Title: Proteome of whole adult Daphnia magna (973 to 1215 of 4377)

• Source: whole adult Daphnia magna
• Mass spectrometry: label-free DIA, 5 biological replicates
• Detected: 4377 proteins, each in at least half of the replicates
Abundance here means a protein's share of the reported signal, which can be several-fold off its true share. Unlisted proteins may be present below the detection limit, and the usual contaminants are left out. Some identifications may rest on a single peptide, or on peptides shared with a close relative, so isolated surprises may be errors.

• APZ42_027467 (Brain chitinase and chia) — 0.013%
• APZ42_019194 (Alanine--glyoxylate aminotransferase) — 0.013%
• APZ42_028562 (V-type proton ATPase subunit S1) — 0.013%
• APZ42_018625 (Phytanoyl-CoA dioxygenase domain-containing protein) — 0.013%
• APZ42_013549 (Small nuclear ribonucleoprotein G) — 0.013%
• APZ42_014756 (Regulatory particle triple-A ATPase 6-related protein) — 0.013%
• APZ42_015377 (Aspartate--tRNA ligase, cytoplasmic) — 0.013%
• APZ42_029659 (MICOS complex subunit MIC60) — 0.013%
• APZ42_022324 (Alpha,alpha-trehalose-phosphate synthase) — 0.013%
• APZ42_013942 (Major heat shock 70 kDa protein Bbb) — 0.013%
• APZ42_034381 (26S proteasome non-ATPase regulatory subunit 8) — 0.013%
• APZ42_024539 (Zinc finger protein Rlf/292/654 TPR repeats domain-containing protein) — 0.013%
• APZ42_031696 (Wrapper) — 0.013%
• APZ42_018016 (Peptidase S1 domain-containing protein) — 0.013%
• APZ42_028690 (THO complex subunit) — 0.013%
• APZ42_030652 (Purine-rich binding protein-alpha) — 0.013%
• APZ42_032546 (Thioredoxin protein 1) — 0.013%
• APZ42_032950 (Uncharacterized protein) — 0.013%
• APZ42_003058 (Dihydropyrimidine dehydrogenase) — 0.012%
• APZ42_019811 (V-type proton ATPase subunit a) — 0.012%
• EOG090X05V9 (26S proteasome non-ATPase regulatory subunit 13) — 0.012%
• APZ42_017384 (Sodium/potassium-transporting ATPase subunit alpha) — 0.012%
• APZ42_009309 (Vitellogenin fused with superoxide dismutase) — 0.012%
• APZ42_019396 (Sec31) — 0.012%
• APZ42_020216 (Clathrin light chain) — 0.012%
• APZ42_012273 (Hypoxanthine-guanine phosphoribosyltransferase) — 0.012%
• APZ42_032135 (Epidermal retinol dehydrogenase 2) — 0.012%
• APZ42_011578 (Uricase) — 0.012%
• APZ42_019436 (26S Protease regulatory subunit 4) — 0.012%
• APZ42_024656 (Acyl-CoA dehydrogenase family member 9, mitochondrial) — 0.012%
• APZ42_016221 (Complex I-ESSS) — 0.012%
• APZ42_017956 (Peptidylprolyl isomerase) — 0.012%
• APZ42_017330 (Fucose mutarotase) — 0.012%
• APZ42_022000 (Reelin domain-containing protein) — 0.012%
• APZ42_017595 (26S proteasome non-ATPase regulatory subunit 1) — 0.012%
• APZ42_012356 (Moesin/ezrin/radixin homolog 1) — 0.012%
• APZ42_034433 (Thioredoxin domain-containing protein) — 0.012%
• APZ42_019020 (Uncharacterized protein) — 0.012%
• APZ42_025210 (Coatomer subunit zeta) — 0.012%
• APZ42_020914 (Spectrin beta chain) — 0.012%
• APZ42_004695 (Uncharacterized protein) — 0.012%
• APZ42_030839 (S-(hydroxymethyl)glutathione dehydrogenase) — 0.012%
• APZ42_033262 (Signal peptidase complex subunit 3) — 0.012%
• APZ42_022727 (Nucleolar kke/d repeat protein) — 0.012%
• APZ42_028097 (Cuticular protein) — 0.012%
• APZ42_028739 (Cytochrome P450 305a1) — 0.012%
• APZ42_031545 (26S proteasome non-ATPase regulatory subunit 2) — 0.012%
• APZ42_021841 (Ras-related protein Rab-7a) — 0.012%
• APZ42_011508 (Actin-related protein) — 0.012%
• APZ42_014982 (Actin-related protein 2) — 0.012%
• EOG090X07WF (DnaJ subfamily B member) — 0.012%
• APZ42_007218 (Uncharacterized protein) — 0.012%
• EOG090X05RK (Actin-related protein 2/3 complex subunit) — 0.012%
• APZ42_030508 (26S Protease regulatory subunit 6B) — 0.012%
• APZ42_017887 (Very-long-chain 3-oxoacyl-CoA reductase) — 0.012%
• APZ42_023529 (eIF-4F 25 kDa subunit) — 0.012%
• APZ42_013306 (Exportin-2) — 0.012%
• APZ42_022733 (Glutaryl-CoA dehydrogenase, mitochondrial) — 0.012%
• APZ42_029494 (Major facilitator superfamily transporter 3) — 0.012%
• APZ42_027293 (Histidine--tRNA ligase) — 0.012%
• APZ42_004352 (Lysosomal alpha-glucosidase) — 0.012%
• APZ42_028625 (VWFC domain-containing protein) — 0.012%
• APZ42_016567 (Cuticular protein) — 0.012%
• APZ42_022909 (Glucose-6-phosphate 1-dehydrogenase) — 0.012%
• APZ42_020438 (Aldehyde oxidase) — 0.012%
• APZ42_015807 (3-hydroxyisobutyryl-CoA hydrolase, mitochondrial) — 0.012%
• APZ42_030803 (DOMON domain-containing protein) — 0.012%
• APZ42_029321 (Small nuclear ribonucleoprotein Sm D2) — 0.011%
• APZ42_013258 (ACB domain-containing protein) — 0.011%
• APZ42_033703 (Carbonyl reductase) — 0.011%
• APZ42_029716 (Annexin) — 0.011%
• APZ42_024300 (RNA helicase) — 0.011%
• APZ42_004297 (Xaa-Pro dipeptidase) — 0.011%
• APZ42_031488 (Extra bases protein) — 0.011%
• APZ42_021388 (Aromatic-L-amino-acid decarboxylase) — 0.011%
• APZ42_005070 (T-complex protein 1 subunit delta) — 0.011%
• APZ42_029559 (Electron transfer flavoprotein subunit alpha) — 0.011%
• APZ42_028234 (Sarcosine dehydrogenase, mitochondrial) — 0.011%
• APZ42_017265 (Ras-related protein Rab-6A) — 0.011%
• APZ42_014871 (Mitochondrial 2-oxoglutarate/malate carrier protein) — 0.011%
• APZ42_021443 (AP-2 complex subunit mu-1) — 0.011%
• APZ42_021733 (Angiotensin-converting enzyme) — 0.011%
• APZ42_011576 (Talin-2) — 0.011%
• APZ42_013828 (AFG3 2-like protein) — 0.011%
• APZ42_032605 (Mitochondrial import inner membrane translocase subunit) — 0.011%
• APZ42_013804 (Thioredoxin-related transmembrane protein 1) — 0.011%
• APZ42_022054 (Leukotriene A-4 hydrolase) — 0.011%
• APZ42_013621 (Complex I-B14) — 0.011%
• APZ42_032703 (Uncharacterized protein) — 0.011%
• APZ42_028068 (2-hydroxyacyl-CoA lyase) — 0.011%
• APZ42_022745 (ABC transporter glutamine-binding protein GlnH) — 0.011%
• APZ42_023678 (Apoptosis-inducing factor 3) — 0.011%
• APZ42_032602 (Chitotriosidase-1) — 0.011%
• APZ42_009527 (G domain-containing protein) — 0.011%
• APZ42_029765 (Actin protein 87C) — 0.011%
• APZ42_029884 (Coronin) — 0.011%
• APZ42_003915 (Uncharacterized protein) — 0.011%
• APZ42_034297 (Proteasomal ubiquitin receptor ADRM1) — 0.011%
• APZ42_028741 (Lissencephaly-1 homolog) — 0.011%
• APZ42_025797 (GlcNAc kinase) — 0.011%
• EOG090X081J (EOG090X081J) — 0.011%
• APZ42_027855 (Amino acid transporter) — 0.011%
• APZ42_004615 (Lysosomal alpha-glucosidase) — 0.011%
• APZ42_016043 (ADP-ribosylation factor GTPase activating protein 3) — 0.011%
• APZ42_019998 (Putative Galactose-3-O-sulfotransferase 2) — 0.011%
• APZ42_011966 (Luciferin 4-monooxygenase) — 0.011%
• APZ42_015543 (1,5-anhydro-D-fructose reductase) — 0.011%
• APZ42_018096 (2-amino-3-ketobutyrate Coenzyme A ligase) — 0.011%
• EOG090X0MQF (Probable prefoldin subunit 6) — 0.011%
• APZ42_018949 (Integrin beta) — 0.011%
• APZ42_014869 (Eukaryotic translation initiation factor 4G) — 0.011%
• APZ42_014699 (Seizure 6-like protein) — 0.011%
• APZ42_022853 (Calumenin-B) — 0.011%
• APZ42_017648 (Exportin-1) — 0.011%
• APZ42_019805 (Short-chain specific acyl-CoA dehydrogenase, mitochondrial) — 0.011%
• APZ42_031729 (Putative Acidic leucine-rich nuclear phosphoprotein 32 family member A) — 0.011%
• APZ42_028388 (26S proteasome non-ATPase regulatory subunit 6) — 0.011%
• APZ42_019993 (CUB domain-containing protein) — 0.011%
• APZ42_027634 (OMPdecase) — 0.011%
• APZ42_032224 (Complex I-MWFE) — 0.011%
• APZ42_017602 (Choline-specific glycerophosphodiester phosphodiesterase) — 0.011%
• APZ42_019849 (Casein kinase II subunit alpha) — 0.011%
• APZ42_026488 (Cullin-associated NEDD8-dissociated protein 1) — 0.011%
• APZ42_014095 (Protein canopy) — 0.011%
• APZ42_016752 (Outer dense fiber protein 3) — 0.011%
• APZ42_030568 (Lipoxygenase-like protein) — 0.011%
• APZ42_011615 (Uncharacterized protein) — 0.011%
• EOG090X0NBY (NADH dehydrogenase [ubiquinone] iron-sulfur protein 6, mitochondrial) — 0.011%
• APZ42_015116 (IST1 homolog) — 0.011%
• APZ42_020553 (Lingerer) — 0.011%
• APZ42_006213 (Uncharacterized protein) — 0.011%
• inx (Innexin) — 0.011%
• APZ42_001860 (Fibronectin type-III domain-containing protein) — 0.011%
• APZ42_022342 (Ferritin) — 0.011%
• APZ42_017480 (Chitin deacetylase 9) — 0.011%
• APZ42_014001 (Peptidase S1 domain-containing protein) — 0.011%
• APZ42_024054 (Inactive dipeptidyl peptidase 10) — 0.011%
• APZ42_020220 (V-type proton ATPase subunit F) — 0.011%
• APZ42_014747 (Eukaryotic translation initiation factor 3 subunit) — 0.011%
• APZ42_026806 (Peroxisomal carnitine O-octanoyltransferase) — 0.011%
• APZ42_020925 (Component 3 of promoter of RISC) — 0.011%
• APZ42_011031 (D-Importin 7/RanBP7) — 0.011%
• APZ42_016150 (Calcium/calmodulin-dependent protein kinase kinase) — 0.011%
• APZ42_021010 (Membrane-associated progesterone receptor component 2) — 0.011%
• APZ42_028757 (DUF4789 domain-containing protein) — 0.011%
• APZ42_025538 (Sodium/calcium exchanger) — 0.011%
• APZ42_033818 (Dihydropyrimidinase-related protein) — 0.011%
• APZ42_016309 (Protein CASC3) — 0.011%
• APZ42_032447 (Basigin) — 0.011%
• APZ42_022374 (Chitin-binding type-2 domain-containing protein) — 0.011%
• APZ42_015453 (CUB domain-containing protein) — 0.011%
• APZ42_022619 (GrpE protein homolog) — 0.01%
• APZ42_024068 (Uncharacterized protein) — 0.01%
• APZ42_013398 (Protein FAM136A) — 0.01%
• APZ42_021635 (Proteasome subunit alpha type) — 0.01%
• APZ42_002158 (Aminoacyl tRNA synthase complex-interacting multifunctional protein) — 0.01%
• APZ42_016393 (Seryl-tRNA synthetase) — 0.01%
• APZ42_018029 (Uncharacterized protein) — 0.01%
• APZ42_028194 (Prolyl endopeptidase) — 0.01%
• APZ42_024812 (Cyanophycinase) — 0.01%
• APZ42_005294 (cGMP-dependent protein kinase) — 0.01%
• APZ42_012231 (Aldehyde dehydrogenase family 8 member A1) — 0.01%
• APZ42_033768 (Uncharacterized protein) — 0.01%
• APZ42_030704 (Casein kinase II subunit beta) — 0.01%
• APZ42_022529 (Methyltransf_25 domain-containing protein) — 0.01%
• APZ42_034292 (Tryptophanyl-tRNA synthetase) — 0.01%
• APZ42_015650 (Nopp140 PB-like protein) — 0.01%
• APZ42_032134 (Pre-mRNA-processing factor) — 0.01%
• APZ42_013371 (Putative Sulfotransferase family cytosolic 1B member) — 0.01%
• APZ42_023488 (Neuroglian) — 0.01%
• APZ42_018669 (Putative ADP-ribosylation factor-binding protein GGA1) — 0.01%
• APZ42_021437 (Double oxidase: two peroxidase domains) — 0.01%
• APZ42_021011 (Alpha-amylase) — 0.01%
• APZ42_005993 (Transposable element P transposase-like RNase H domain-containing protein) — 0.01%
• APZ42_019059 (Glutathione synthetase) — 0.01%
• APZ42_019978 (Phosphoenolpyruvate synthase) — 0.01%
• APZ42_013393 (Solute carrier family 35 member F6) — 0.01%
• APZ42_027256 (Sphingomyelin phosphodiesterase) — 0.01%
• APZ42_032176 (Procollagen-proline 4-dioxygenase) — 0.01%
• APZ42_031428 (Programmed cell death protein 6) — 0.01%
• APZ42_017620 (Uncharacterized protein) — 0.01%
• APZ42_020441 (Caprin-1) — 0.01%
• APZ42_022229 (Phospholipase A-2-activating protein) — 0.01%
• APZ42_028278 (Methanethiol oxidase) — 0.01%
• APZ42_034375 (26S Protease regulatory subunit 10B) — 0.01%
• APZ42_032612 (3,2-trans-enoyl-CoA isomerase) — 0.01%
• APZ42_022526 (Hydroxyacylglutathione hydrolase) — 0.01%
• EOG090X09NN (GDP-4-keto-6-deoxy-D-mannose-3,5-epimerase-4-reductase) — 0.01%
• APZ42_014870 (Thyrotropin-releasing hormone-degrading ectoenzyme) — 0.01%
• APZ42_022730 (NADH dehydrogenase [ubiquinone] iron-sulfur protein 8, mitochondrial) — 0.01%
• APZ42_011192 (Putative Xaa-Pro dipeptidase) — 0.01%
• APZ42_010976 (NADH dehydrogenase [ubiquinone] 1 alpha subcomplex subunit 8) — 0.01%
• APZ42_012233 (Procollagen-lysine,2-oxoglutarate 5-dioxygenase) — 0.01%
• APZ42_021439 (Solute carrier family) — 0.01%
• APZ42_021628 (Putative Secreted protein) — 0.01%
• APZ42_004418 (Transmembrane 9 superfamily member) — 0.0099%
• APZ42_031752 (Uncharacterized protein) — 0.0099%
• APZ42_026151 (Phosphoenolpyruvate synthase) — 0.0099%
• APZ42_025269 (SAP domain-containing ribonucleoprotein) — 0.0099%
• APZ42_012432 (Pyridoxal kinase) — 0.0099%
• APZ42_030571 (Peptide-methionine (R)-S-oxide reductase) — 0.0099%
• APZ42_014228 (Glycerol-3-phosphate dehydrogenase) — 0.0099%
• APZ42_028677 (BTB domain-containing protein) — 0.0099%
• APZ42_002399 (AP-1 complex subunit mu-1) — 0.0099%
• APZ42_024577 (UDP-glucose:glycoprotein glucosyltransferase) — 0.0099%
• APZ42_024489 (Eukaryotic translation initiation factor 3 subunit D) — 0.0098%
• APZ42_014160 (NADH dehydrogenase [ubiquinone] 1 beta subcomplex subunit 8, mitochondrial) — 0.0098%
• APZ42_019644 (Glutaredoxin-3) — 0.0098%
• APZ42_011795 (Ornithine--oxo-acid aminotransferase) — 0.0098%
• EOG090X097L (Very-long-chain enoyl-CoA reductase) — 0.0098%
• EOG090X0665 (Eukaryotic translation initiation factor 3 subunit L) — 0.0098%
• APZ42_015353 (Uncharacterized protein) — 0.0097%
• APZ42_005620 (40S ribosomal protein S27a) — 0.0097%
• APZ42_029150 (Fermitin 2) — 0.0097%
• APZ42_022228 (Vesicle-fusing ATPase) — 0.0097%
• APZ42_014910 (Carbonic anhydrase) — 0.0097%
• APZ42_024641 (Uncharacterized protein) — 0.0097%
• APZ42_031373 (Eukaryotic translation initiation factor 5B) — 0.0096%
• APZ42_028880 (Acyl-CoA-binding domain-containing protein 7) — 0.0096%
• APZ42_013967 (Uncharacterized protein) — 0.0096%
• APZ42_031946 (Cathepsin F) — 0.0096%
• APZ42_018182 (Tetratricopeptide repeat protein) — 0.0096%
• APZ42_032336 (Ankyrin repeat and SOCS box protein 3) — 0.0096%
• APZ42_017131 (SH3 domain-binding glutamic acid-rich 3-like protein) — 0.0096%
• APZ42_024423 (Peptide transporter family 1) — 0.0096%
• APZ42_023743 (5'-nucleotidase domain-containing protein 4) — 0.0096%
• APZ42_019804 (Monoglyceride lipase) — 0.0096%
• APZ42_026191 (Methylmalonyl-CoA mutase) — 0.0096%
• EOG090X0AU0 (Eukaryotic translation initiation factor 3 subunit M) — 0.0095%
• APZ42_018312 (Muscle-specific protein) — 0.0095%
• APZ42_017260 (Fe2OG dioxygenase domain-containing protein) — 0.0095%
• APZ42_031761 (HEAT shock protein 75 kDa) — 0.0095%
• APZ42_026626 (Protein RCC2) — 0.0094%
• APZ42_010988 (Dolichyl-diphosphooligosaccharide--protein glycotransferase) — 0.0094%
• APZ42_016272 (Putative Dynamin) — 0.0094%
• APZ42_021087 (Uncharacterized protein) — 0.0094%
• APZ42_014909 (Aspartate carbamoyltransferase) — 0.0094%
• APZ42_029282 (S-methyl-5'-thioadenosine phosphorylase) — 0.0094%
• APZ42_018598 (LIM domain-containing protein) — 0.0094%
• EOG090X0IRH (Prefoldin subunit 3) — 0.0094%
• APZ42_025175 (Putative Transcription factor A, mitochondrial) — 0.0093%
• APZ42_033081 (Putative Beta subunit of Na+/K+ ATPase) — 0.0093%
• APZ42_032730 (PKS_ER domain-containing protein) — 0.0093%